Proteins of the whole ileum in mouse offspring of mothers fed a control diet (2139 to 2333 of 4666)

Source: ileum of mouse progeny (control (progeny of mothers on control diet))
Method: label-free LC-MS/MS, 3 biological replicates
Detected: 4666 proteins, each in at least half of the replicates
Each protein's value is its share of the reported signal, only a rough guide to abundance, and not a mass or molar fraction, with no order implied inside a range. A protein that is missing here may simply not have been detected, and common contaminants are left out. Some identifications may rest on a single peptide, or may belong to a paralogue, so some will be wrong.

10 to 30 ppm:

| Symbol | Protein id |
| --- | --- |
| Abi1 | Q8CBW3 |
| Acadsb | Q9DBL1 |
| Acbd3 | Q8BMP6 |
| Adprh | P54923 |
| Adprs | Q8CG72 |
| Adrm1 | Q9JKV1 |
| Akr1e2 | Q9DCT1 |
| Aldh1a2 | Q62148 |
| Aldh4a1 | Q8CHT0 |
| Appl1 | Q8K3H0 |
| Arfgap3 | Q9D8S3 |
| Arpc1a | Q9R0Q6 |
| Atp5mk | Q78IK2 |
| Bckdha | P50136 |
| Bckdhb | Q6P3A8 |
| Brcc3 | P46737 |
| Btnl1 | Q7TST0 |
| Caprin1 | Q60865 |
| Carmil2 | Q3V3V9 |
| Ccdc22 | Q9JIG7 |
| Cd36 | Q08857 |
| Cdk11b | P24788 |
| Cers6 | Q8C172 |
| Chmp4b | Q9D8B3 |
| Ckap5 | A2AGT5 |
| Cmpk2 | Q3U5Q7 |
| Cnp | P16330 |
| Cobl | Q5NBX1 |
| Colgalt1 | Q8K297 |
| Coq9 | Q8K1Z0 |
| Cox7a1 | P56392 |
| Cpsf6 | Q6NVF9 |
| Cr1l | Q64735 |
| Crisp3 | Q03402 |
| Csnk2b | P67871 |
| Cst3 | P21460 |
| Ctnnbl1 | Q9CWL8 |
| Cxadr | P97792 |
| Cyp3a25 | O09158 |
| Dis3 | Q9CSH3 |
| Dnajb1 | Q9QYJ3 |
| Dnm1 | P39053 |
| Dpy30 | Q99LT0 |
| Drap1 | Q9D6N5 |
| Dusp3 | Q9D7X3 |
| Dysf | Q9ESD7 |
| Eif1a | Q60872 |
| Eif2b5 | Q8CHW4 |
| Elob | P62869 |
| Eloc | P83940 |
| Enoph1 | Q8BGB7 |
| Entpd1 | P55772 |
| Entpd2 | O55026 |
| Eps15l1 | Q60902 |
| Epsti1 | Q8VDI1 |
| Fam3c | Q91VU0 |
| Fbln1 | Q08879 |
| Fkbp3 | Q62446 |
| Fsip2 | A2ARZ3 |
| Gbp3 | Q61107 |
| Ggact | Q923B0 |
| Glb1 | P23780 |
| Glipr2 | Q9CYL5 |
| Gsk3a | Q2NL51 |
| Gvin1 | Q80SU7 |
| Hdac2 | P70288 |
| Hnf4a | P49698 |
| Hnrnph2 | P70333 |
| Hsd17b13 | Q8VCR2 |
| Hsd17b8 | P50171 |
| Hspa14 | Q99M31 |
| Ier3ip1 | Q9CR20 |
| Ifitm2 | Q99J93 |
| Itga3 | Q62470 |
| Kif2a | P28740 |
| Kpna6 | O35345 |
| Lamtor3 | O88653 |
| Lancl1 | O89112 |
| Ldb3 | Q9JKS4 |
| Lgals9 | O08573 |
| Lss | Q8BLN5 |
| Lxn | P70202 |
| Macrod1 | Q922B1 |
| Map2k2 | Q63932 |
| Map3k20 | Q9ESL4 |
| Mboat7 | Q8CHK3 |
| Mfge8 | P21956 |
| Mindy1 | Q76LS9 |
| Misp | Q9D279 |
| Mix23 | Q8R3Q6 |
| Mpc1 | P63030 |
| Mrpl44 | Q9CY73 |
| Mrpl46 | Q9EQI8 |
| Mrps23 | Q8VE22 |
| mt-Nd2 | P03893 |
| Naa50 | Q6PGB6 |
| Naip1 | Q9QWK5 |
| Ndrg2 | Q9QYG0 |
| Ndufb8 | Q9D6J5 |
| Necap2 | Q9D1J1 |
| Nelfb | Q8C4Y3 |
| Neu1 | O35657 |
| Nme3 | Q9WV85 |
| Nod2 | Q8K3Z0 |
| Nrbp1 | Q99J45 |
| Nt5c3a | Q9D020 |
| Nup133 | Q8R0G9 |
| P06330 | P06330 |
| Pafah2 | Q8VDG7 |
| Paip1 | Q8VE62 |
| Pde5a | Q8CG03 |
| Pfkm | P47857 |
| Pip4k2c | Q91XU3 |
| Pitpnb | P53811 |
| Pkn1 | P70268 |
| Pla2g4a | P47713 |
| Plb1 | Q3TTY0 |
| Pld1 | Q9Z280 |
| Plp2 | Q9R1Q7 |
| Plpp2 | Q9DAX2 |
| Plpp3 | Q99JY8 |
| Plrg1 | Q922V4 |
| Pnkp | Q9JLV6 |
| Poglut3 | G5E897 |
| Postn | Q62009 |
| Ppih | Q9D868 |
| Ppip5k2 | Q6ZQB6 |
| Ppp1r12b | Q8BG95 |
| Prkaa1 | Q5EG47 |
| Prkra | Q9WTX2 |
| Prpf40a | Q9R1C7 |
| Psat1 | Q99K85 |
| Psmg1 | Q9JK23 |
| Rab27a | Q9ERI2 |
| Rab27b | Q99P58 |
| Rab5a | Q9CQD1 |
| Rabggta | Q9JHK4 |
| Rala | P63321 |
| Rbm3 | O89086 |
| Rdx | P26043 |
| Ripk3 | Q9QZL0 |
| Rmdn1 | Q9DCV4 |
| Rpia | P47968 |
| Rps29 | P62274 |
| Rras2 | P62071 |
| Sarnp | Q9D1J3 |
| Sel1l | Q9Z2G6 |
| Sepsecs | Q6P6M7 |
| Serbp1 | Q9CY58 |
| Sgta | Q8BJU0 |
| Sh3glb2 | Q8R3V5 |
| Shpk | Q9D5J6 |
| Skic8 | Q9ERF3 |
| Slc12a7 | Q9WVL3 |
| Slc13a2 | Q9ES88 |
| Slc16a5 | G5E8K6 |
| Slc26a2 | Q62273 |
| Slc35b1 | P97858 |
| Slc4a1 | P04919 |
| Slc6a20a | Q8VDB9 |
| Smdt1 | Q9DB10 |
| Smim24 | Q0VG18 |
| Smpdl3a | P70158 |
| Sms | P97355 |
| Smtn | Q921U8 |
| Snrpf | P62307 |
| Soat2 | O88908 |
| Sorbs1 | Q62417 |
| Ssbp1 | Q9CYR0 |
| Ssr3 | Q9DCF9 |
| Stat5b | P42232 |
| Stoml2 | Q99JB2 |
| Strn | O55106 |
| Stx7 | O70439 |
| Stxbp1 | O08599 |
| Tbc1d15 | Q9CXF4 |
| Tbl1xr1 | Q8BHJ5 |
| Tmed3 | Q78IS1 |
| Tmem11 | Q8BK08 |
| Tmem167a | Q9CR64 |
| Tmem236 | A2ARJ3 |
| Trim2 | Q9ESN6 |
| Tsg101 | Q61187 |
| Uba5 | Q8VE47 |
| Ublcp1 | Q8BGR9 |
| Uox | P25688 |
| Usp10 | P52479 |
| Usp24 | B1AY13 |
| Vkorc1l1 | Q6TEK5 |
| Vps36 | Q91XD6 |
| Vps51 | Q3UVL4 |
| Wdr11 | Q8K1X1 |
| Wdr82 | Q8BFQ4 |
| Xrn2 | Q9DBR1 |
| Yme1l1 | O88967 |